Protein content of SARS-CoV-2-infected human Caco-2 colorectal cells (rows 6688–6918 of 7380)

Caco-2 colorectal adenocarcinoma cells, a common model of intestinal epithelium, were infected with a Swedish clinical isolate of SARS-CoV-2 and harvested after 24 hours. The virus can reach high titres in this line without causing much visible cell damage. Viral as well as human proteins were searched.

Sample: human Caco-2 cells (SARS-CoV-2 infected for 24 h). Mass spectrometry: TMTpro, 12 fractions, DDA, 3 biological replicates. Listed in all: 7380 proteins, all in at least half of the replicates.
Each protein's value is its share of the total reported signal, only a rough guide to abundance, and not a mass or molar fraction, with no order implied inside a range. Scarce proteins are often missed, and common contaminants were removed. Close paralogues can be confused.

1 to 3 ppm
  ABCA1
  ABCC3
  ABHD17B
  ACTC1
  ACVR1B
  ADAM8
  ADCY7
  AGR3
  ALDH1L2
  ALKBH1
  ANKRD13A
  ANKS3
  ANKS4B
  ARL13B
  ARV1
  ASTE1
  ATP6V0A4
  ATP9B
  BLOC1S6
  BPGM
  BRCA2
  BRPF3
  BSCL2
  CADM4
  CAMSAP1
  CCDC82
  CD109
  CD40
  CDT1
  CEPT1
  CFAP36
  CGNL1
  CIZ1
  CLDN7
  CLIC5
  CORO1A
  CPTP
  CSNK1G3
  CTSL
  CYP2J2
  DCUN1D2
  DEPDC1B
  DEPDC5
  DPY19L3
  DUSP9
  DVL1
  DXO
  EOGT
  ERBB3
  ESRRA
  FAM193B
  FASTKD3
  FBLIM1
  FBXL4
  FRMD5
  FRMD6
  FYN
  GALNT10
  GBP1
  GET1
  GIGYF1
  GINM1
  GLIPR1
  GMIP
  GNPDA2
  GPCPD1
  GSTA1
  HEMK2
  HRAS
  HSF2
  ID1
  IFNGR1
  IFT172
  IFT27
  IKBKB
  INSR
  IRS1
  IRX2
  JRKL
  KAT5
  KBTBD6
  KCTD3
  KCTD9
  KIAA1191
  KLHL25
  KPNA5
  L3MBTL2
  LIMK2
  LRP5
  LRP8
  LRRC8D
  LYSMD3
  MAFG
  MANSC1
  MAP3K6
  MBTD1
  MED18
  MED25
  MED7
  MEIS2
  MEX3C
  MGLL
  MINDY2
  MIS18A
  MLST8
  MMADHC
  MRTFA
  MTFP1
  MTR
  MTSS1
  MYH8
  MYO18B
  N4BP3
  NAA38
  NBEA
  NCKAP5L
  NDUFAF6
  NET1
  NEU3
  NFIC
  NLK
  NOL4L
  NOTCH1
  NSD1
  OFD1
  OIP5
  OMA1
  OTUD3
  OTUD7A
  P3H2
  PADI2
  PARP10
  PCBP4
  PIGX
  PLEKHM1
  PNPLA8
  POC1A
  POC5
  POLE2
  POLR3H
  PPM1L
  PPP3CC
  PROS1
  PRPF40B
  PRSS22
  PTPN21
  PTPN3
  PYCARD
  PYROXD1
  RALGAPA2
  RALGPS2
  RASSF8
  RBL1
  RBM4B
  RCCD1
  REST
  RFFL
  RIC1
  RNASEL
  RNFT1
  RPAP2
  RPGRIP1L
  RYBP
  SARDH
  SBF2
  SCAPER
  SCGB2A1
  SDHAF3
  SEMA3C
  SEPTIN14
  SESTD1
  SETD1A
  SETD6
  SGO1
  SH2D3A
  SHARPIN
  SHPRH
  SHROOM4
  SIPA1
  SLBP
  SLC25A35
  SLC35B3
  SLFN13
  SMCR8
  SP2
  ST3GAL1
  STXBP4
  STXBP5
  SUGCT
  SUV39H1
  SYTL4
  TANGO6
  TASP1
  TBC1D22B
  TBCEL
  TCIRG1
  TFPI2
  TLK1
  TMEM115
  TMEM131L
  TMEM164
  TMEM87B
  TMEM9B
  TMPPE
  TNFAIP1
  TNFRSF10B
  TNFRSF11A
  TNIP1
  TRAF3IP2
  TRIM4
  TRIM41
  TRIM47
  TRMT2B
  TTC14
  TUBGCP6
  U2AF1L4
  UBE2J1
  UQCC3
  USP43
  VSIR
  WDR91
  WNK2
  ZBTB1
  ZC3H11B
  ZFYVE1
  ZFYVE26
  ZHX1
  ZMIZ2
  ZNF131
  ZNF222
  ZNF624